== TTF2 (Transcription termination factor 2), Homo sapiens [Q9UNY4] (entries 1 to 214 of 428) ==

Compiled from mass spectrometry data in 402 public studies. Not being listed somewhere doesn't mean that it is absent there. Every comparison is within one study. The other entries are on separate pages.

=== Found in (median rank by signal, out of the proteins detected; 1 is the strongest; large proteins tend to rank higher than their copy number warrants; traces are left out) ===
JJN-3 cells — rank 620 of 8400 (1 study)
T2 cells — rank 720 of 4700 (1 study)
MCF7 and T47D cells — rank 1100 of 7400 (1 study)
NALM-6 cells — rank 1200 of 8100 (1 study)
K029A cells — rank 1100 of 6600 (1 study)
D283 Med cells — rank 1500 of 9600 (1 study)
KBM-7 cells — rank 1300 of 7500 (1 study)
RC-K8 cells — rank 1400 of 7800 (1 study)
OCI-Ly1 cells — rank 1400 of 7900 (1 study)
BT-20 cells — rank 1400 of 8100 (1 study)
SEM cells — rank 1500 of 8100 (1 study)
BE(2)-C cells — rank 1500 of 7400 (1 study)
cultured breast cell line — rank 1500 of 6900 (1 study)
HCT-15 cells — rank 1500 of 5400 (1 study)
WM239A cells — rank 1800 of 7200 (1 study)
1321N1 cells — rank 2300 of 11000 (1 study)
CD4+ T cells — rank 2000 of 7700 (1 study)
SK-MEL-28 cells — rank 2400 of 11000 (1 study)
embryonic stem cells — rank 2000 of 7200 (5 studies, 1400 to 3700)
MEL202 R625G-DEG cells — rank 2100 of 7900 (1 study)
HFFF2 cells (Homo sapiens with Human betaherpesvirus 5) — rank 2000 of 6800 (1 study)
OV231 cells — rank 2000 of 7200 (1 study)
THP-1 macrophages — rank 2000 of 6300 (2 studies, 600 to 3300)
PEO1 cells — rank 2000 of 6300 (1 study)
OVCAR-8 cells — rank 2100 of 6600 (1 study)
HaCaT cells (Homo sapiens with Human alphaherpesvirus 1) — rank 2000 of 5800 (1 study)
SK-N-BE(2) cells (Homo sapiens with Human alphaherpesvirus 3) — rank 1900 of 5600 (1 study)
urothelial cells (Homo sapiens with BK polyomavirus) — rank 2200 of 7500 (1 study)
fibroblasts (Homo sapiens with human cytomegalovirus) — rank 2100 of 6600 (1 study)
SCC13 cells — rank 1700 of 4400 (1 study)
HFFF-TERT fibroblasts (Homo sapiens with Human betaherpesvirus 5) — rank 2200 of 7000 (2 studies, 2200 to 2300)
RKO cells — rank 2200 of 6500 (6 studies, 540 to 2600)
urothelial cells — rank 2400 of 7500 (1 study)
SKM-1 cells — rank 2100 of 6000 (1 study)
low-grade serous ovarian cancer cells — rank 1600 of 3400 (1 study)
T-ALL cells — rank 2400 of 7500 (1 study)
ML-2 cells — rank 2100 of 5800 (1 study)
RS4;11 cells — rank 2100 of 5800 (1 study)
SD-1 cells — rank 2100 of 5700 (1 study)
cancer cell lines — rank 2400 of 6900 (2 studies, 720 to 4000)
LP-1 cells — rank 2600 of 8100 (1 study)
LNCaP AI cells — rank 2400 of 6700 (1 study)
Flp-In T-REx 293 cells — rank 2700 of 8300 (1 study)
Jurkat cells — rank 2500 of 7500 (9 studies, middle half 2400 to 3600)
U251 cells — rank 2400 of 6600 (2 studies, 1600 to 3200)
PL-21 cells — rank 2200 of 5700 (1 study)
OV81.2 cells — rank 2500 of 7200 (1 study)
GP2d cells — rank 2300 of 6200 (1 study)
KG-1 cells — rank 2300 of 6000 (1 study)
NCI-H929 cells — rank 2800 of 8500 (1 study)
Flp-In 293 cells — rank 2600 of 7700 (1 study)
U1 cells (Homo sapiens with Human immunodeficiency virus 1) — rank 2400 of 6400 (1 study)
SUM159PT cells — rank 2400 of 6400 (3 studies, 2100 to 3100)
Ishikawa cells — rank 2500 of 6800 (1 study)
MDA-MB-231-LM2 cells — rank 2300 of 5600 (1 study)
GAMG cells — rank 2500 of 7000 (2 studies, 2100 to 3000)
TIG-3 cells — rank 2500 of 6700 (1 study)
glioma stem cells — rank 2800 of 8500 (2 studies, 1900 to 3800)
SaOS-2 cells — rank 2600 of 7000 (1 study)
OECM-1 cells — rank 2500 of 6700 (1 study)
HaCaT cells — rank 2800 of 8400 (3 studies, 2000 to 5900)
KM12L4a cells — rank 2300 of 5600 (1 study)
ME-1 cells — rank 2400 of 5800 (1 study)
SKOV3-IP1 cells — rank 2500 of 6300 (1 study)
U937 cells — rank 2400 of 5800 (5 studies, 2200 to 3200)
HAP1 cells — rank 2700 of 7100 (10 studies, middle half 2100 to 3100)
DLD-1 cells — rank 2900 of 7800 (4 studies, 1700 to 4900)
renal proximal tubular epithelial cells — rank 2900 of 7500 (1 study)
renal proximal tubular epithelial cells (Homo sapiens with BK polyomavirus) — rank 2900 of 7500 (1 study)
stem cell-derived cerebral organoids — rank 2500 of 5600 (1 study)
melanoma — rank 2900 of 7400 (2 studies, 1200 to 4600)
embryoid bodies — rank 2900 of 7200 (1 study)
NT2-D1 cells — rank 2400 of 4800 (1 study)
T47D cells — rank 2600 of 5700 (2 studies)
induced pluripotent stem cells — rank 3000 of 7700 (14 studies, middle half 2500 to 3800)
H460 cells — rank 2800 of 6500 (1 study)
HEK293T cells — rank 2700 of 6300 (29 studies, middle half 2300 to 3700)
HL-60 cells — rank 2600 of 5700 (3 studies, 1600 to 3500)
Mast97 cells — rank 3200 of 8700 (1 study)
MDA-MB-468 cells — rank 2800 of 6700 (3 studies, 1700 to 3700)
U2OS cells — rank 2900 of 7000 (10 studies, middle half 2100 to 3300)
TEX cells — rank 2800 of 6800 (1 study)
NCI-H1568 cells — rank 2900 of 7200 (1 study)
MCF-7 cells — rank 3000 of 7400 (13 studies, middle half 2100 to 4100)
A431 cells — rank 3100 of 8000 (2 studies, 2000 to 4200)
HEK293 cells — rank 3000 of 7100 (32 studies, middle half 2400 to 3900)
A431/CCKBR cells — rank 2100 of 3500 (1 study)
EGI-1 cells — rank 2700 of 5800 (1 study)
NB4 cells — rank 2700 of 6000 (1 study)
UM-UC-3 cells — rank 2600 of 5200 (1 study)
HFFF-TERT fibroblasts (Homo sapiens with human cytomegalovirus) — rank 3000 of 7300 (1 study)
MIA PaCa-2 cells — rank 2900 of 6500 (4 studies, 1700 to 5100)
PLB-985 cells — rank 2800 of 5900 (1 study)
143B cells — rank 2400 of 4500 (1 study)
Ramos cells — rank 3000 of 6700 (2 studies, 2900 to 3000)
HEL92.1.7 cells — rank 2800 of 5800 (1 study)
HEK293 Flp-In cells — rank 3400 of 8400 (1 study)
EOL-1 cells — rank 2800 of 5900 (1 study)
iPSC-derived microglia — rank 3000 of 6500 (1 study)
MAST109 cells — rank 3400 of 8700 (1 study)
A549 cells (Homo sapiens with Simian adenovirus Y25 with Severe acute respiratory syndrome coronavirus 2) — rank 3000 of 6400 (1 study)
THP-1 cells — rank 2900 of 6000 (8 studies, middle half 2600 to 3100)
H9 embryonic stem cells — rank 2500 of 4600 (1 study)
K562 cells — rank 3100 of 7000 (14 studies, middle half 2100 to 3900)
SCaBER cells — rank 2700 of 5400 (1 study)
SNU-C5 cells (Homo sapiens with Escherichia coli) — rank 3600 of 9100 (1 study)
HFFF2 cells — rank 3100 of 6700 (1 study)
KM12 cells — rank 3100 of 6700 (1 study)
HUVEC-CS cells — rank 2900 of 5900 (1 study)
BT-549 cells — rank 3200 of 7200 (2 studies, 2500 to 3900)
NB1 cells — rank 3500 of 8300 (2 studies, 2000 to 4900)
OE33 cells — rank 2800 of 5500 (1 study)
fibroblasts (Homo sapiens with Murine respirovirus) — rank 3300 of 7300 (1 study)
fibroblasts — rank 3300 of 7300 (3 studies, 3200 to 4300)
cultured cancer cells — rank 3500 of 8300 (1 study)
OCI-AML5 cells — rank 3000 of 5900 (1 study)
SK-BR-3 cells — rank 2900 of 5700 (2 studies, 2200 to 3600)
OCI-AML2 cells — rank 3000 of 6100 (1 study)
MOLT-4 cells — rank 2900 of 5600 (2 studies, 2500 to 3300)
JeKo-1 cells — rank 2900 of 5500 (1 study)
LS180 cells — rank 4000 of 11000 (1 study)
SNU-C5 cells — rank 3500 of 8000 (1 study)
A673 cells — rank 3100 of 6300 (1 study)
HMC3 cells — rank 3500 of 8100 (2 studies, 3400 to 3600)
LM2 cells — rank 3400 of 7400 (1 study)
monocytes — rank 2200 of 3200 (1 study)
CD34+ hematopoietic stem/progenitor cells — rank 3300 of 7000 (1 study)
HFFF-TERT fibroblasts — rank 3300 of 6900 (2 studies, 2900 to 3700)
HFFF-TERT fibroblasts (Homo sapiens with Vaccinia virus) — rank 3300 of 6900 (2 studies, 3000 to 3600)
451Lu cells — rank 2500 of 4000 (1 study)
MM.1S cells — rank 3300 of 7100 (2 studies, 3100 to 3600)
HPAC cells — rank 3100 of 6100 (1 study)
glioblastoma cells — rank 3700 of 8700 (2 studies, 1000 to 6400)
CD8+ CAR-T cells — rank 3200 of 6400 (1 study)
Kasumi-1 cells — rank 2700 of 4500 (2 studies, 2000 to 3400)
KYSE-270 cells — rank 3700 of 8300 (1 study)
LS1034 cells — rank 3700 of 7900 (1 study)
THP-1 macrophages (Homo sapiens with Vaccinia virus) — rank 3500 of 7200 (1 study)
T-REx-293 cells — rank 3500 of 7100 (2 studies, 3300 to 3700)
OVCAR-3 cells — rank 3800 of 8700 (2 studies, 2900 to 4800)
HCT116 cells — rank 3400 of 6700 (13 studies, middle half 2100 to 3800)
HT-29 cells — rank 3800 of 8300 (4 studies, 1300 to 6100)
UT-7 cells — rank 3200 of 5900 (1 study)
OCI-AML3 cells — rank 2800 of 4300 (3 studies, 2500 to 3000)
iPS cells — rank 3600 of 7100 (2 studies, 2000 to 5100)
MOLM-13 cells — rank 3700 of 7600 (2 studies, 3300 to 4100)
MelJuSo cells — rank 3400 of 6700 (1 study)
lymphoma cell lines — rank 4100 of 9100 (1 study)
prostate cancer cells — rank 3900 of 8400 (2 studies, 3400 to 4500)
induced neurons — rank 3900 of 7800 (2 studies, 2800 to 4900)
Calu-3 cells (Homo sapiens with Severe acute respiratory syndrome coronavirus 2) — rank 3800 of 7400 (1 study)
iPSC-derived neurons — rank 3500 of 6300 (2 studies, 3100 to 3900)
osteosarcoma cells — rank 3700 of 7100 (1 study)
bladder cancer cell lines — rank 3100 of 4900 (1 study)
SK-N-BE(2) cells — rank 3600 of 6600 (2 studies, 2000 to 5300)
kidney tubular epithelial cells — rank 4300 of 9200 (1 study)
mesangial cells — rank 3700 of 6800 (1 study)
medulloblastoma — rank 4100 of 8200 (1 study)
SH-SY5Y cells — rank 4300 of 9000 (6 studies, 1600 to 5400)
SW480 cells — rank 4100 of 8200 (4 studies, 3200 to 4900)
medulloblastoma tumor — rank 4200 of 8300 (1 study)
KG-1a cells — rank 3500 of 6000 (1 study)
T24 cells — rank 4000 of 7700 (2 studies, 2100 to 6000)
LPS141 cells — rank 4200 of 8200 (1 study)
BJ-5ta cells — rank 3700 of 6400 (1 study)
SW1990 cells — rank 3900 of 7000 (1 study)
A375 cells — rank 4200 of 8000 (5 studies, 2400 to 5000)
H1299 cells — rank 4000 of 7500 (2 studies, 3800 to 4300)
KM12C cells — rank 3800 of 6800 (1 study)
MDA-MB-231 cells — rank 3800 of 6400 (10 studies, middle half 2900 to 4400)
PSN1 cells — rank 4500 of 8900 (1 study)
NCI-H2030 cells — rank 4200 of 7900 (1 study)
mesenchymal stem cells — rank 4100 of 7500 (1 study)
Huh7 cells — rank 4400 of 8700 (4 studies, 3200 to 6700)
cancer-associated fibroblasts — rank 3800 of 6400 (1 study)
trophectoderm-like cells — rank 4400 of 8600 (1 study)
293T cells — rank 4100 of 7600 (1 study)
A-498 cells — rank 4100 of 7400 (1 study)
A549-ACE2 cells — rank 3600 of 5700 (1 study)
293T cells (Homo sapiens with Severe acute respiratory syndrome coronavirus 2) — rank 4200 of 7600 (1 study)
QBI-293 cells — rank 4000 of 7000 (1 study)
Burkitt lymphoma tumor — rank 3300 of 4900 (1 study)
HT-1080 cells — rank 4400 of 8500 (2 studies, 4400 to 4500)
MV4-11 cells — rank 4000 of 6700 (4 studies, 1600 to 5100)
KM12SM cells — rank 4000 of 6700 (1 study)
bone marrow mesenchymal stem cells — rank 4100 of 7100 (1 study)
SU.86.86 cells — rank 4400 of 7900 (1 study)
foreskin fibroblasts — rank 4200 of 7200 (1 study)
MEG-01 cells — rank 4200 of 7400 (1 study)
HMy2.C1R cells — rank 4400 of 7700 (1 study)
valve interstitial cells — rank 4400 of 7600 (1 study)
NCI-H1975 cells — rank 4500 of 7900 (1 study)
SK-MEL-2 cells — rank 4100 of 6600 (1 study)
A549-ACE2 cells (Homo sapiens with Severe acute respiratory syndrome coronavirus 2) — rank 3800 of 5700 (1 study)
A549-ACE2 cells (Homo sapiens with Severe acute respiratory syndrome-related coronavirus) — rank 3800 of 5700 (1 study)
MCF10A cells — rank 4300 of 7300 (4 studies, 2200 to 6100)
BT-474 cells — rank 4500 of 7700 (2 studies, 2500 to 6500)
A549 cells — rank 4500 of 7700 (12 studies, middle half 3300 to 4900)
KCNR cells — rank 4800 of 8700 (1 study)
iPSC-derived astrocytes (Homo sapiens with JC polyomavirus) — rank 4400 of 7600 (1 study)
1BR3-hTERT cells — rank 4400 of 7400 (1 study)
pluripotent stem cells — rank 3900 of 5600 (1 study)
MD55A3 cells — rank 4500 of 7700 (1 study)
SW620 cells — rank 4400 of 7300 (2 studies, 3900 to 4900)
OPM-2 cells — rank 4700 of 8100 (1 study)
gastric cancer cell lines — rank 4500 of 7500 (1 study)
SW1463 cells — rank 4900 of 8600 (1 study)
MFM223 and MDA-MB-231 cells — rank 4400 of 6900 (1 study)
SIG-M5 cells — rank 4000 of 5800 (1 study)
giant cell tumor of bone cells — rank 4400 of 7000 (1 study)
BLM cells — rank 4700 of 7700 (1 study)
hTERT RPE-1 cells — rank 4700 of 7800 (2 studies, 3900 to 5600)
LNCaP cells — rank 4700 of 7800 (2 studies, 4700 to 4800)
osteoblasts — rank 4500 of 7100 (1 study)